EPB41L3 (FERM domain-containing protein) in Cavia porcellus

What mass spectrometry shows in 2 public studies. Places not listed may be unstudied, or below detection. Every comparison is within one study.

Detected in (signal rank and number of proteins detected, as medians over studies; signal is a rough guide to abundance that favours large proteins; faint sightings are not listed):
retina  rank 78 of 6600 (1 study)
sclera  rank 280 of 6100 (1 study)
choroid  rank 370 of 6700 (1 study)

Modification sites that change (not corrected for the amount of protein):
T1169 phosphorylation (XP_013002144.2): left ventricle free wall of guinea pig hearts | aortic constriction plus isoproterenol heart failure vs sham control | 1.3× higher (n=4)